Homo sapiens KRT9, Keratin, type I cytoskeletal 9

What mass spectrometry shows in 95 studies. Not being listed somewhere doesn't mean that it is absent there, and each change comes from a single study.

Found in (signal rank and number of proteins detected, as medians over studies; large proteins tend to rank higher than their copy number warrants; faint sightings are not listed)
  skin epidermis  #2 of 240 (1 study)
  fingerprint skin  #1 of 57 (1 study)
  melanoma  #10 of 4800 (1 study)
  gingival crevicular fluid (Homo sapiens with microbial community)  #53 of 2500 (1 study)
  wound fluid  #35 of 750 (1 study)
  HGEK-16 gingival keratinocytes  #72 of 3100 (1 study)
  HGEK-16 gingival keratinocytes (Homo sapiens with Aggregatibacter aphrophilus with Aggregatibacter actinomycetemcomitans)  #75 of 3300 (1 study)
  sweat  #47 of 940 (1 study)
  dental plaque (microbial community with Homo sapiens)  #110 of 2500 (1 study)
  gingival crevicular fluid  #87 of 880 (1 study)
  keratinocytes  #200 of 4000 (5 studies, 110 to 1400)
  tonsil  #230 of 5000 (1 study)
  ocular surface  #140 of 1600 (1 study)
  esophageal epithelium  #170 of 2500 (1 study)
  saliva (microbial community with Homo sapiens)  #120 of 1200 (2 studies, 98 to 150)
  skin  #220 of 2700 (10 studies, middle half 180 to 540)
  head and neck squamous cell carcinoma tumor  #450 of 9200 (1 study)
  oral squamous cell carcinoma tissue  #200 of 1700 (1 study)
  organotypic epidermis  #470 of 6700 (1 study)
  saliva  #160 of 810 (8 studies, middle half 130 to 220)
  skin organoid epidermis  #490 of 7100 (1 study)
  dermis  #250 of 1800 (2 studies, 160 to 340)
  epidermis  #220 of 1000 (3 studies, 99 to 510)
  gingival epithelial cells  #230 of 1100 (1 study)
  hair shaft  #120 of 280 (2 studies, 76 to 150)
  esophagus  #440 of 3400 (5 studies, 89 to 1300)
  OECM-1 cells  #640 of 6700 (1 study)
  dermal fibroblasts  #440 of 2900 (3 studies, 270 to 460)
  epidermal keratinocytes  #510 of 2900 (3 studies, 270 to 1300)
  epidermis of skin equivalent  #590 of 3700 (1 study)
  teratoma  #600 of 3400 (1 study)
  oral squamous cell carcinoma  #690 of 4600 (1 study)
  sputum  #380 of 1200 (4 studies, 130 to 550)
  HaCaT cells  #610 of 3000 (4 studies, 290 to 1200)
  dermal interstitial fluid  #400 of 1300 (1 study)
  cervix  #280 of 460 (1 study)
  SCC13 cells  #850 of 4400 (1 study)
  tumor interstitial fluid  #750 of 2200 (1 study)
  HSC-6 cells  #930 of 3200 (1 study)
  lung tumor  #1100 of 4100 (2 studies, 530 to 1700)
  gingiva  #680 of 1400 (1 study)
  OKF6/TERT1 cells  #1300 of 4100 (1 study)
  SiHa cells  #750 of 1400 (1 study)
  A431/CCKBR cells  #1200 of 3500 (1 study)
  melanoma tumor  #1100 of 2700 (1 study)
  GAMG cells  #2100 of 7400 (1 study)
  endometrium  #1600 of 4000 (1 study)
  seminal vesicle  #1200 of 1800 (1 study)
  N/TERT keratinocytes  #2100 of 4700 (1 study)
  thyroid  #1500 of 2200 (1 study)
  SCaBER cells  #2300 of 5400 (1 study)
  prostate  #1700 of 2500 (1 study)
  frontal cortex  #2500 of 3700 (1 study)
  N/TERT-1 keratinocytes  #3500 of 6900 (1 study)

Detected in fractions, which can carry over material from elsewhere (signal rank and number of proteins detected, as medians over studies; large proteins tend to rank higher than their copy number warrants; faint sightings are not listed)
  HaCaT cells, cell surface  #49 of 1100 (1 study)
  keratinocytes, integrin adhesion complexes  #59 of 1500 (1 study)
  skin, soluble ECM extract  #54 of 700 (1 study)
  wastewater, soluble fraction (Homo sapiens with Sus scrofa with Gallus gallus with Bos taurus with Rattus norvegicus with Mus musculus)  #52 of 620 (1 study)
  skin, cellular extract  #120 of 1500 (1 study)
  N/TERT keratinocytes, cell surface  #170 of 2800 (1 study)
  HEp3 xenograft tumor, extracellular matrix (Homo sapiens with Mus musculus)  #50 of 180 (1 study)
  palmar fascia, decellularized extracellular matrix  #86 of 430 (1 study)
  N/TERT keratinocytes, culture medium  #130 of 740 (1 study)
  wound fluid, peptide fraction (<30 kDa filtrate)  #150 of 840 (1 study)
  HaCaT cells, culture medium  #170 of 980 (2 studies, 86 to 250)

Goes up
  abrocitinib 4 weeks vs before treatment, lesional skin, in skin tape strips from adults with moderate-to-severe atopic dermatitis, abrocitinib arm: 3.2-fold (n=11)